## Protein library of pooled seminal plasma from a rabbit paternal meat line (Oryctolagus cuniculus) (rows 1–229 of 458)

Ejaculates were collected from adult male rabbits of a paternal meat line selected for daily weight gain during fattening. Two groups of males were re-derived from vitrified embryos taken 18 generations apart and pooled here. Seminal plasma was separated from sperm by centrifugation, resolved on a one-dimensional gel cut into slices, digested with trypsin and analysed by data-dependent LC-MS/MS to build a reference spectral library.

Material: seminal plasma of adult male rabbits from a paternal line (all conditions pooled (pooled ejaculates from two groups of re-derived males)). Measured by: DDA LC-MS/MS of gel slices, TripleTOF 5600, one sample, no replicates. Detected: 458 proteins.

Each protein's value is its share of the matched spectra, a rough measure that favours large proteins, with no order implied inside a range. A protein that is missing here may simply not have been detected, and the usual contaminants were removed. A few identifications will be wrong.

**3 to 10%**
- A0A5F9CFD8 – Peptidase M60 domain-containing protein
- ANXA5 – Annexin
- LOC100358868 – TRPM8 channel-associated factor 3
- U3KPB9 – Uncharacterized protein

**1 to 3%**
- AKR1B1 – Aldo-keto reductase family 1 member B1
- ALB – Albumin
- AOX1 – Aldehyde oxidase 1
- ENTPD3 – Ectonucleoside triphosphate diphosphohydrolase 3
- G1U8K1 – Serpin domain-containing protein
- lcn – Lipocalin allergen Ory c 4
- LGALS1 – Galectin
- LOC103351441 – CUB domain-containing protein
- NGF – Beta-nerve growth factor
- P01870 – Ig gamma chain C region
- PAM – Peptidylglycine alpha-amidating monooxygenase
- SVP200 – Semen coagulum protein
- TF – Serotransferrin

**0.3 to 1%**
- A0A0C6G3P3 – IgM light chain
- A0A5F9C8X3 – Uncharacterized protein
- A0A5F9CUK5 – Serpin domain-containing protein
- A0A5F9CVN8 – Peptidase M60 domain-containing protein
- ACAT2 – Acetyl-CoA acetyltransferase 2
- ACE – Angiotensin-converting enzyme
- ACTB – Actin, cytoplasmic 1
- ANXA1 – Annexin A1
- AOX3 – aldehyde oxidase
- CA2 – Carbonic anhydrase 2
- CAP1 – Adenylyl cyclase-associated protein
- CAT – Catalase
- CCT2 – T-complex protein 1 subunit beta
- CLU – Clusterin
- CPVL – Carboxypeptidase
- EP52-c1 – Epididymal protein 52
- G1SUM6 – Carboxypeptidase E
- G1SYM3 – CD9 antigen
- G1U822 – Serpin domain-containing protein
- GSTM2 – Glutathione S-transferase
- HSP90AA1 – Heat shock protein HSP 90-alpha
- HSPA8 – CXADR-like membrane protein
- LOC103347146 – Lipocalin/cytosolic fatty-acid binding domain-containing protein
- LTF – Lactotransferrin
- NPC2 – NPC intracellular cholesterol transporter 2
- ORM1 – Alpha-1-acid glycoprotein
- P46409 – Glutathione S-transferase Mu 1
- PGAM2 – Phosphoglycerate mutase
- PIGR – Polymeric immunoglobulin receptor
- PRDX1 – Peroxiredoxin-1
- PROM2 – Prominin 2
- SPINK5 – Serine peptidase inhibitor Kazal type 5
- U3KMJ3 – Serpin domain-containing protein
- UBA52 – Ubiquitin-ribosomal protein eL40 fusion protein
- YWHAZ – Tyrosine 3-monooxygenase/tryptophan 5-monooxygenase activation protein zeta

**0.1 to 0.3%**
- A0A0C6FQU5 – IgG heavy chain VDJ region
- A0A1Y1B8C2 – IgG light chain
- A0A1Y1BG72 – IgG heavy chain VDJ region
- A0A5F9C3T5 – Alpha-mannosidase
- A0A5F9DF85 – Pyruvate kinase
- A0A5F9DRC9 – L-lactate dehydrogenase
- ABCB5 – ATP-binding cassette sub-family B member 5
- ABHD14B – Putative protein-lysine deacylase ABHD14B
- ACLY – ATP-citrate synthase
- ACR – Acrosin
- ACRBP – Acrosin-binding protein
- ACSL4 – long-chain-fatty-acid--CoA ligase
- ACTBL2 – Actin beta like 2
- ACTN4 – Actinin alpha 4
- ADGRG2 – Adhesion G-protein coupled receptor G2
- AHSG – Alpha-2-HS-glycoprotein
- ALDH1A1 – Aldehyde dehydrogenase 1A1
- ALDOA – Fructose-bisphosphate aldolase A
- ARG1 – Arginase-1
- ARSA – Arylsulfatase A
- B2ZDY6 – T-complex protein 1 subunit alpha
- B6V9S8 – T-complex protein 1 subunit eta
- C4BPA – Complement component 4 binding protein alpha
- CAND1 – Cullin associated and neddylation dissociated 1
- CCT3 – T-complex protein 1 subunit gamma
- CCT4 – T-complex protein 1 subunit delta
- CCT5 – T-complex protein 1 subunit epsilon
- CCT6 – T-complex protein 1 subunit zeta
- CCT8 – T-complex protein 1 subunit theta
- CD109 – CD109 antigen
- CES5A – Carboxylic ester hydrolase
- CLTC – Clathrin heavy chain
- CPM – Carboxypeptidase M
- CPQ – Carboxypeptidase Q
- CRISP1 – Cysteine rich secretory protein 1
- CST3 – Cystatin-C
- DNPEP – Aspartyl aminopeptidase
- DSP – Desmoplakin
- EEF1A1 – Elongation factor 1-alpha 1
- EHD4 – EH domain containing 4
- ENO1 – phosphopyruvate hydratase
- ENPP3 – Ectonucleotide pyrophosphatase/phosphodiesterase family member 3
- EZR – Ezrin
- FBP1 – Fructose-1,6-bisphosphatase 1
- FKBP4 – Peptidyl-prolyl cis-trans isomerase FKBP4
- G1SIU8 – Carboxylesterase type B domain-containing protein
- G1T804 – Ig-like domain-containing protein
- G1TLQ2 – Gamma-glutamyltranspeptidase 1
- G1TRK9 – Ig-like domain-containing protein
- G1U8R8 – Jacalin-type lectin domain-containing protein
- G1U978 – Cell division control protein 42 homolog
- GALNT5 – Polypeptide N-acetylgalactosaminyltransferase
- GAPDH – Glyceraldehyde-3-phosphate dehydrogenase
- GDI1 – Rab GDP dissociation inhibitor
- GLB1 – Beta-galactosidase
- GLG1 – Golgi apparatus protein 1
- GLNE3 – Hemoglobin subunit zeta
- GPI – Glucose-6-phosphate isomerase
- GSTM3 – Glutathione S-transferase
- GSTO1 – Glutathione S-transferase omega
- GSTP1 – glutathione transferase
- HEXB – Beta-hexosaminidase
- HPRT – Hypoxanthine phosphoribosyltransferase
- HSPA2 – Heat shock-related 70 kDa protein 2
- HSPA4 – Heat shock 70 kDa protein 4
- HSPA5 – Endoplasmic reticulum chaperone BIP
- HSPH1 – Heat shock protein 105 kDa
- IMPA1 – Inositol monophosphatase 1
- JCHAIN – Immunoglobulin J chain
- JUP – Junction plakoglobin
- LCN2 – Lipocalin 2
- LCP1 – Lymphocyte cytosolic protein 1
- LDHC – L-lactate dehydrogenase
- LGALS3BP – Galectin-3-binding protein
- LGMN – Legumain
- LOC100348124 – Phosphoglycerate kinase
- LOC100357148 – Glutathione S-transferase
- LYZ – Lysozyme C
- MANBA – Beta-mannosidase
- MDH1 – Malate dehydrogenase
- ME1 – Malic enzyme
- MYO1D – Unconventional myosin-Id
- NIT1 – Deaminated glutathione amidase
- NME2 – Nucleoside diphosphate kinase
- PARK7 – Parkinson disease protein 7 homolog
- PDIA3 – Protein disulfide-isomerase
- PEBP1 – Phosphatidylethanolamine-binding protein 1
- PLCB4 – 1-phosphatidylinositol 4,5-bisphosphate phosphodiesterase
- PPIA – Peptidyl-prolyl cis-trans isomerase A
- PRDX6 – Peroxiredoxin-6
- PSMA1 – Proteasome subunit alpha type
- PSMA2 – Proteasome subunit alpha type
- PSMA3 – Proteasome subunit alpha type-3
- PSMA6 – Proteasome subunit alpha type-6
- PSMB2 – Proteasome subunit beta
- PSMB3 – Proteasome subunit beta
- PSMB5 – Proteasome subunit beta
- Q07298 – Alpha-1-antiproteinase S-1
- Q08863 – Glutathione S-transferase alpha I
- QSOX1 – Sulfhydryl oxidase
- RAC1 – small monomeric GTPase
- RAM1 – Ribonuclease A M1
- RAP1B – small monomeric GTPase
- RHOA – Ras homolog family member A
- ROS1 – Tyrosine-protein kinase receptor
- SDCBP – Syndecan binding protein
- SERPINF2 – Serpin family F member 2
- SLC14A1 – Urea transporter
- SLC2A3 – Solute carrier family 2, facilitated glucose transporter member 3
- SORD – Sorbitol dehydrogenase
- ST6GALNAC1 – alpha-N-acetylgalactosaminide alpha-2,6-sialyltransferase
- STOM – Stomatin
- TKT – Transketolase
- TPI1 – Triosephosphate isomerase
- TPP2 – Tripeptidyl-peptidase 2
- TSN – Translin
- TSPAN1 – Tetraspanin
- TUBA1B – Tubulin alpha chain
- U3KNW9 – Kazal-like domain-containing protein
- UGP2 – UTP--glucose-1-phosphate uridylyltransferase
- VCL – Vinculin
- VCP – Transitional endoplasmic reticulum ATPase
- WDR1 – WD repeat-containing protein 1
- WFDC2 – WAP four-disulfide core domain protein 2
- YWHAE – 14-3-3 protein epsilon
- YWHAG – Tyrosine 3-monooxygenase/tryptophan 5-monooxygenase activation protein gamma

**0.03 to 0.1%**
- A0A1Y1B8Z0 – IgG light chain
- AGA – N(4)-(Beta-N-acetylglucosaminyl)-L-asparaginase
- ANXA11 – Annexin A11
- APOA1BP – NAD(P)H-hydrate epimerase
- ATP6V1B2 – Vacuolar proton pump subunit B
- BROX – BRO1 domain-containing protein BROX
- CALM – Calmodulin
- CD36 – Platelet glycoprotein 4
- CRP – C-reactive protein
- DDB1 – DNA damage-binding protein 1
- EEF2 – Elongation factor 2
- EHD1 – EH domain-containing protein 1
- ENO3 – Beta-enolase
- FAM3D – FAM3 metabolism regulating signaling molecule D
- G1SPF5 – phosphoglycerate mutase (2,3-diphosphoglycerate-dependent)
- G1TEG8 – Programmed cell death 6-interacting protein
- GLA – Alpha-galactosidase
- GLO1 – Lactoylglutathione lyase
- H2BC18 – Histone H2B
- HP – Haptoglobin
- HPX – Hemopexin
- HSP90AB1 – Heat shock protein HSP 90-beta
- IDH1 – Isocitrate dehydrogenase
- ISOC1 – Isochorismatase domain-containing protein 1
- LDHB – L-lactate dehydrogenase B chain
- LOC100349756 – Histone H4
- LOC100353046 – 2-iminobutanoate/2-iminopropanoate deaminase
- LOC103348989 – UPAR/Ly6 domain-containing protein
- NIT2 – Omega-amidase NIT2
- NPEPPS – Aminopeptidase
- P01377 – Defensin alpha 4
- P26202 – 15 kDa protein A
- PEPD – Xaa-Pro dipeptidase
- PGD – 6-phosphogluconate dehydrogenase, decarboxylating
- PPP1CC – Serine/threonine-protein phosphatase
- PRCP – Lysosomal Pro-X carboxypeptidase
- PREP – Prolyl endopeptidase
- PSMA4 – Proteasome subunit alpha type
- PSMA8 – Proteasome 20S subunit alpha 8
- PSMB1 – Proteasome subunit beta type-1
- PSMB7 – Proteasome subunit beta
- PSME1 – Proteasome activator complex subunit 1
- RAB1A – small monomeric GTPase
- RA_m003_jsm4E071r – Apolipoprotein A-I
- SH3BGRL – SH3 domain-binding glutamic acid-rich-like protein 1
- TTR – Transthyretin
- TUBB2A – Tubulin beta 2A class IIa
- TXNRD1 – Thioredoxin reductase 1, cytoplasmic
- UBA1 – Ubiquitin-like modifier-activating enzyme 1
- YWHAB – Tyrosine 3-monooxygenase/tryptophan 5-monooxygenase activation protein beta
- ZPBP – Zona pellucida binding protein

Beta-nerve growth factor ranks high, which fits the rabbit being an induced ovulator: in such species seminal NGF acts as an ovulation-inducing factor. Alongside it are secretions typical of the male reproductive tract, such as the semen coagulum protein, epididymal protein 52, angiotensin-converting enzyme and lactotransferrin. Serum proteins such as albumin, serotransferrin and immunoglobulins are also present, as expected for a fluid that carries plasma-derived proteins. Values are each protein's share of the spectra in a single pooled library sample, not measured amounts.